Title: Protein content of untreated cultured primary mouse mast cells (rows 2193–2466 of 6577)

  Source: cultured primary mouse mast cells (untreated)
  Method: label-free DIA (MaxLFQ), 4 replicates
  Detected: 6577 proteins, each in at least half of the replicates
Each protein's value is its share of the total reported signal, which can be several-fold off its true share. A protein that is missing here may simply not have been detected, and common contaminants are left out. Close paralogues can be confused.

rank	gene	protein	amount (ppm)
2193	Sin3a	Paired amphipathic helix protein Sin3a	46
2194	Rnf20	E3 ubiquitin-protein ligase BRE1A	46
2195	Pi4k2a	Phosphatidylinositol 4-kinase type 2-alpha	46
2196	Ctbs	Di-N-acetylchitobiase	46
2197	Srprb	Signal recognition particle receptor subunit beta	46
2198	Tmem87a	Transmembrane protein 87A	46
2199	Atp6v1g1	V-type proton ATPase subunit G 1	46
2200	Slc9a1	Sodium/hydrogen exchanger 1	46
2201	P2rx1	P2X purinoceptor 1	46
2202	4931406C07Rik	RIKEN cDNA 4931406C07 gene	46
2203	Suox	Sulfite oxidase, mitochondrial	46
2204	Abr	Active breakpoint cluster region-related protein	46
2205	Map2k1	Dual specificity mitogen-activated protein kinase kinase 1	46
2206	Kmt2d	Histone-lysine N-methyltransferase 2D	46
2207	Cdk11b	Cyclin-dependent kinase 11B	46
2208	Ccdc43	Coiled-coil domain-containing protein 43	46
2209	Vps28	Vacuolar protein sorting-associated protein 28 homolog	46
2210	Ankfy1	Rabankyrin-5	46
2211	Mtrex	Exosome RNA helicase MTR4	46
2212	Chp1	Calcineurin B homologous protein 1	46
2213	Osbpl5	Oxysterol-binding protein-related protein 5	45
2214	Agfg1	Arf-GAP domain and FG repeat-containing protein 1	45
2215	Adam17	Disintegrin and metalloproteinase domain-containing protein 17	45
2216	Wdr37	WD repeat-containing protein 37	45
2217	Tiprl	TIP41-like protein	45
2218	Prpf4	U4/U6 small nuclear ribonucleoprotein Prp4	45
2219	Ifi30	Gamma-interferon-inducible lysosomal thiol reductase	45
2220	Trip12	E3 ubiquitin-protein ligase TRIP12	45
2221	Madd	MAP kinase-activating death domain protein	45
2222	Tbc1d9b	TBC1 domain family member 9B	45
2223	Dnaja3	DnaJ homolog subfamily A member 3, mitochondrial	45
2224	Calcoco1	Calcium-binding and coiled-coil domain-containing protein 1	45
2225	Rnasel	2-5A-dependent ribonuclease	45
2226	Kyat3	Kynurenine--oxoglutarate transaminase 3	45
2227	Ap2a1	AP-2 complex subunit alpha-1	45
2228	Triobp	TRIO and F-actin-binding protein	45
2229	Pdxdc1	Pyridoxal-dependent decarboxylase domain-containing protein 1	45
2230	Dnajb6	DnaJ homolog subfamily B member 6	45
2231	Lilrb4b	Leukocyte immunoglobulin-like receptor subfamily B member 4B	45
2232	Rbm15	RNA-binding protein 15	45
2233	Xrcc1	DNA repair protein XRCC1	45
2234	Mlkl	Mixed lineage kinase domain-like protein	45
2235	Selplg	P-selectin glycoprotein ligand 1	45
2236	Psmd12	26S proteasome non-ATPase regulatory subunit 12	45
2237	Ugp2	UTP--glucose-1-phosphate uridylyltransferase	45
2238	Nmral1	NmrA-like family domain-containing protein 1	45
2239	Ndufb4	NADH dehydrogenase [ubiquinone] 1 beta subcomplex subunit 4	45
2240	Ube2z	Ubiquitin-conjugating enzyme E2 Z	45
2241	Arhgap4	Rho GTPase-activating protein 4	45
2242	Papss1	Bifunctional 3'-phosphoadenosine 5'-phosphosulfate synthase 1	45
2243	Commd1	COMM domain-containing protein 1	45
2244	Ap1m1	AP-1 complex subunit mu-1	44
2245	Dnajb1	DnaJ homolog subfamily B member 1	44
2246	Fundc2	FUN14 domain-containing protein 2	44
2247	Msra	Mitochondrial peptide methionine sulfoxide reductase	44
2248	Wdr44	WD repeat-containing protein 44	44
2249	Plekhb2	Pleckstrin homology domain-containing family B member 2	44
2250	Ccdc86	Coiled-coil domain-containing protein 86	44
2251	Ubap2	Ubiquitin-associated protein 2	44
2252	Gnl3	Guanine nucleotide-binding protein-like 3	44
2253	Rdh11	Retinol dehydrogenase 11	44
2254	Lamtor3	Ragulator complex protein LAMTOR3	44
2255	Ncapg	Non-SMC condensin I complex, subunit G	44
2256	Aatk	Serine/threonine-protein kinase LMTK1	44
2257	Supt16h	FACT complex subunit SPT16	44
2258	Glul	Glutamine synthetase	44
2259	Gas2l3	GAS2-like protein 3	44
2260	Ndufa13	NADH dehydrogenase [ubiquinone] 1 alpha subcomplex subunit 13	44
2261	Twf2	Twinfilin-2	44
2262	Nrbp1	Nuclear receptor-binding protein	44
2263	Pcbd2	Pterin-4-alpha-carbinolamine dehydratase 2	44
2264	Cmc4	Cx9C motif-containing protein 4	44
2265	Dhx29	ATP-dependent RNA helicase DHX29	44
2266	Cpne1	Copine-1	44
2267	Hnrnpll	Heterogeneous nuclear ribonucleoprotein L-like	44
2268	Anks1a	Ankyrin repeat and SAM domain-containing protein 1A	44
2269	Tprg1l	Tumor protein p63-regulated gene 1-like protein	44
2270	Fbxo6	F-box only protein 6	44
2271	Rasal3	RAS protein activator like-3	44
2272	Mtfr1l	Mitochondrial fission regulator 1-like	44
2273	Fdxr	NADPH:adrenodoxin oxidoreductase, mitochondrial	44
2274	Itga5	Integrin alpha-5	44
2275	Rftn1	Raftlin	44
2276	Selenok	Selenoprotein K	44
2277	Akap8l	A-kinase anchor protein 8-like	44
2278	Itga6	Integrin alpha-6	44
2279	Gpsm1	G-protein-signaling modulator 1	44
2280	Cyfip1	Cytoplasmic FMR1-interacting protein 1	44
2281	Ncor1	Nuclear receptor corepressor 1	44
2282	Lipa	Lysosomal acid lipase/cholesteryl ester hydrolase	44
2283	Hspa4l	Heat shock 70 kDa protein 4L	44
2284	Lpp	Lipoma-preferred partner homolog	44
2285	Ndufa8	NADH dehydrogenase [ubiquinone] 1 alpha subcomplex subunit 8	44
2286	Tsc22d1	TSC22 domain family protein 1	44
2287	Aldh3a2	Aldehyde dehydrogenase family 3 member A2	44
2288	Dglucy	D-glutamate cyclase, mitochondrial	44
2289	Gmpr	GMP reductase 1	43
2290	Smarca2	SWI/SNF-related matrix-associated actin-dependent regulator of chromatin subfamily A member 2	43
2291	Gtf2i	General transcription factor II-I	43
2292	Nop2	28S rRNA (cytosine-C(5))-methyltransferase	43
2293	Eif3m	Eukaryotic translation initiation factor 3 subunit M	43
2294	Phactr4	Phosphatase and actin regulator 4	43
2295	Pcca	Propionyl-CoA carboxylase alpha chain, mitochondrial	43
2296	Ppm1a	Protein phosphatase 1A	43
2297	Ier3ip1	Immediate early response 3-interacting protein 1	43
2298	Pag1	Phosphoprotein associated with glycosphingolipid-enriched microdomains 1	43
2299	Dock10	Dedicator of cytokinesis protein 10	43
2300	Mars1	Methionine--tRNA ligase, cytoplasmic	43
2301	Acaca	Acetyl-CoA carboxylase 1	43
2302	Bag1	BAG family molecular chaperone regulator 1	43
2303	Pycr2	Pyrroline-5-carboxylate reductase 2	43
2304	Cyth3	Cytohesin-3	43
2305	Slain2	SLAIN motif-containing protein 2	43
2306	Idh3b	Isocitrate dehydrogenase	43
2307	Lrrc57	Leucine-rich repeat-containing protein 57	43
2308	Efnb2	Ephrin-B2	43
2309	Acbd3	Golgi resident protein GCP60	43
2310	Cd69	Early activation antigen CD69	43
2311	Arl6ip1	ADP-ribosylation factor-like protein 6-interacting protein 1	43
2312	Htatip2	Protein HTATIP2	43
2313	Pbrm1	Protein polybromo-1	43
2314	Cpne3	Copine-3	43
2315	Syk	Tyrosine-protein kinase SYK	43
2316	Trim14	Tripartite motif-containing protein 14	43
2317	Plcg1	1-phosphatidylinositol 4,5-bisphosphate phosphodiesterase gamma-1	43
2318	Pex5	Peroxisomal targeting signal 1 receptor	43
2319	Tmed4	Transmembrane emp24 domain-containing protein 4	43
2320	Ndufb9	NADH dehydrogenase [ubiquinone] 1 beta subcomplex subunit 9	42
2321	Qki	KH domain-containing RNA-binding protein QKI	42
2322	Nck2	Cytoplasmic protein NCK2	42
2323	Bag3	BAG family molecular chaperone regulator 3	42
2324	Gak	Cyclin-G-associated kinase	42
2325	Zc3h15	Zinc finger CCCH domain-containing protein 15	42
2326	Ociad1	OCIA domain-containing protein 1	42
2327	Dbt	Lipoamide acyltransferase component of branched-chain alpha-keto acid dehydrogenase complex, mitochondrial	42
2328	Ripk1	Receptor-interacting serine/threonine-protein kinase 1	42
2329	Gmfg	Glia maturation factor gamma	42
2330	Nosip	Nitric oxide synthase-interacting protein	42
2331	Dido1	Death-inducer obliterator 1	42
2332	Nop10	H/ACA ribonucleoprotein complex subunit 3	42
2333	Thop1	Thimet oligopeptidase	42
2334	Mphosph8	M-phase phosphoprotein 8	42
2335	Acap1	Arf-GAP with coiled-coil, ANK repeat and PH domain-containing protein 1	42
2336	Mrpl11	Large ribosomal subunit protein uL11m	42
2337	Brat1	Integrator complex assembly factor BRAT1	42
2338	Arl2	ADP-ribosylation factor-like protein 2	42
2339	Gatad2b	Transcriptional repressor p66-beta	42
2340	Fxr2	RNA-binding protein FXR2	42
2341	Prp4k	Serine/threonine-protein kinase PRP4 homolog	42
2342	Trpv2	Transient receptor potential cation channel subfamily V member 2	42
2343	Stard3	StAR-related lipid transfer protein 3	42
2344	Atp6ap2	Renin receptor	42
2345	Fer	Tyrosine-protein kinase Fer	42
2346	Tmf1	TATA element modulatory factor	41
2347	Brd9	Bromodomain-containing protein 9	41
2348	Pde4d	3',5'-cyclic-AMP phosphodiesterase 4D	41
2349	Pabir1	P2R1A-PPP2R2A-interacting phosphatase regulator 1	41
2350	Mtatp8	ATP synthase F(0) complex subunit 8	41
2351	Arfgap2	ADP-ribosylation factor GTPase-activating protein 2	41
2352	Ahctf1	Protein ELYS	41
2353	Psmd3	26S proteasome non-ATPase regulatory subunit 3	41
2354	Parp1	Poly [ADP-ribose] polymerase 1	41
2355	Oxct1	Succinyl-CoA:3-ketoacid coenzyme A transferase 1, mitochondrial	41
2356	Snx9	Sorting nexin-9	41
2357	Git1	ARF GTPase-activating protein GIT1	41
2358	Arid1a	AT-rich interactive domain-containing protein 1A	41
2359	Cfdp1	Craniofacial development protein 1	41
2360	Mrrf	Ribosome-recycling factor, mitochondrial	41
2361	Crtc3	CREB-regulated transcription coactivator 3	41
2362	Slc16a3	Monocarboxylate transporter 4	41
2363	Iars1	Isoleucine--tRNA ligase, cytoplasmic	41
2364	Taf10	Transcription initiation factor TFIID subunit 10	41
2365	Tor4a	Torsin-4A	41
2366	Cyp11a1	Cholesterol side-chain cleavage enzyme, mitochondrial	41
2367	Rraga	Ras-related GTP-binding protein A	41
2368	Ubl7	Ubiquitin-like protein 7	41
2369	Pla2g4a	Cytosolic phospholipase A2	41
2370	Emc8	ER membrane protein complex subunit 8	41
2371	Tut7	Terminal uridylyltransferase 7	41
2372	Ech1	Delta(3,5)-Delta(2,4)-dienoyl-CoA isomerase, mitochondrial	41
2373	Psmb3	Proteasome subunit beta type-3	41
2374	Irgq	Immunity-related GTPase family Q protein	41
2375	Ciapin1	Anamorsin	41
2376	Cyp51a1	Lanosterol 14-alpha demethylase	41
2377	Fkbp8	Peptidyl-prolyl cis-trans isomerase FKBP8	41
2378	Mtmr12	Myotubularin-related protein 12	41
2379	Exosc6	Exosome complex component MTR3	41
2380	Entpd1	Ectonucleoside triphosphate diphosphohydrolase 1	41
2381	Ebna1bp2	Probable rRNA-processing protein EBP2	41
2382	Mrpl14	Large ribosomal subunit protein uL14m	41
2383	Tmem219	Insulin-like growth factor-binding protein 3 receptor	41
2384	Wdr81	WD repeat-containing protein 81	40
2385	Cdipt	CDP-diacylglycerol--inositol 3-phosphatidyltransferase	40
2386	Taf15	TAF15 RNA polymerase II, TATA box binding protein (TBP)-associated factor	40
2387	Ylpm1	YLP motif-containing protein 1	40
2388	Pabpc4	Polyadenylate-binding protein	40
2389	Gosr1	Golgi SNAP receptor complex member 1	40
2390	Acot13	Acyl-coenzyme A thioesterase 13	40
2391	Endod1	Endonuclease domain-containing 1 protein	40
2392	Exoc5	Exocyst complex component 5	40
2393	Tnpo2	Transportin-2	40
2394	Dctpp1	dCTP pyrophosphatase 1	40
2395	Cops3	COP9 signalosome complex subunit 3	40
2396	Sp100	Nuclear autoantigen Sp-100	40
2397	Kcmf1	E3 ubiquitin-protein ligase KCMF1	40
2398	Zfand2b	AN1-type zinc finger protein 2B	40
2399	Fbxo7	F-box only protein 7	40
2400	Selenof	Selenoprotein F	40
2401	Atxn1	Ataxin-1	40
2402	Cib1	Calcium and integrin-binding protein 1	40
2403	Cyria	CYFIP-related Rac1 interactor A	40
2404	Erlin2	Erlin-2	40
2405	Poldip3	Polymerase delta-interacting protein 3	40
2406	Usp9x	Ubiquitin carboxyl-terminal hydrolase 9X	40
2407	Sbf1	Myotubularin-related protein 5	40
2408	Smad1	Mothers against decapentaplegic homolog 1	40
2409	Pgm3	Phosphoacetylglucosamine mutase	40
2410	Gtf2f1	General transcription factor IIF subunit 1	40
2411	Scly	Selenocysteine lyase	40
2412	Irf3	Interferon regulatory factor 3	40
2413	Tsc1	Hamartin	40
2414	Ccm2	Cerebral cavernous malformations protein 2 homolog	40
2415	Mcl1	Induced myeloid leukemia cell differentiation protein Mcl-1 homolog	40
2416	Znf22	Zinc finger protein 22	40
2417	S100a10	Protein S100-A10	40
2418	Rnf130	E3 ubiquitin-protein ligase RNF130	40
2419	Xrcc5	X-ray repair cross-complementing protein 5	40
2420	R3hdm4	R3H domain-containing protein 4	40
2421	Rab22a	Ras-related protein Rab-22A	40
2422	Snapin	SNARE-associated protein Snapin	40
2423	Pepd	Xaa-Pro dipeptidase	40
2424	Ankhd1	Ankyrin repeat and KH domain-containing 1	40
2425	Ptgr3	Prostaglandin reductase-3	39
2426	Cfap418	Cilia- and flagella-associated protein 418	39
2427	Slc25a4	ADP/ATP translocase 1	39
2428	Antxr2	Anthrax toxin receptor 2	39
2429	Cops5	COP9 signalosome complex subunit 5	39
2430	Kif2a	Kinesin-like protein KIF2A	39
2431	Efl1	Elongation factor-like GTPase 1	39
2432	Sumo1	Small ubiquitin-related modifier 1	39
2433	Eftud2	116 kDa U5 small nuclear ribonucleoprotein component	39
2434	Pbk	Lymphokine-activated killer T-cell-originated protein kinase	39
2435	Ptpn11	Tyrosine-protein phosphatase non-receptor type 11	39
2436	Mtarc2	Mitochondrial amidoxime reducing component 2	39
2437	Ubxn2b	UBX domain-containing protein 2B	39
2438	Rsf1	Remodeling and spacing factor 1	39
2439	Ndufs6	NADH dehydrogenase [ubiquinone] iron-sulfur protein 6, mitochondrial	39
2440	Rpa2	Replication protein A 32 kDa subunit	39
2441	Dnajb12	DnaJ homolog subfamily B member 12	39
2442	Syne1	Nesprin-1	39
2443	Drg2	Developmentally-regulated GTP-binding protein 2	39
2444	Pitpnm2	Membrane-associated phosphatidylinositol transfer protein 2	39
2445	Rhob	Rho-related GTP-binding protein RhoB	39
2446	Ppp5c	Serine/threonine-protein phosphatase 5	39
2447	Cc2d1a	Coiled-coil and C2 domain-containing protein 1A	39
2448	Pgp	Glycerol-3-phosphate phosphatase	39
2449	Ncoa3	Nuclear receptor coactivator 3	39
2450	Apoo	MICOS complex subunit Mic26	39
2451	Parp3	Protein mono-ADP-ribosyltransferase PARP3	39
2452	Surf4	Surfeit locus protein 4	39
2453	Ankrd17	Ankyrin repeat domain-containing protein 17	39
2454	Psmd8	26S proteasome non-ATPase regulatory subunit 8	39
2455	Ppp4r3a	Serine/threonine-protein phosphatase 4 regulatory subunit 3A	39
2456	Atp6v0a2	V-type proton ATPase 116 kDa subunit a 2	39
2457	Nup50	Nuclear pore complex protein Nup50	39
2458	Clns1a	Methylosome subunit pICln	38
2459	Cnst	Consortin	38
2460	Srcap	Snf2-related CREBBP activator protein	38
2461	Spns1	Protein spinster homolog 1	38
2462	Slc7a5	Large neutral amino acids transporter small subunit 1	38
2463	Plcb2	1-phosphatidylinositol 4,5-bisphosphate phosphodiesterase beta-2	38
2464	Utp25	U3 small nucleolar RNA-associated protein 25 homolog	38
2465	Phldb3	Pleckstrin homology-like domain, family B, member 3	38
2466	Nub1	NEDD8 ultimate buster 1	38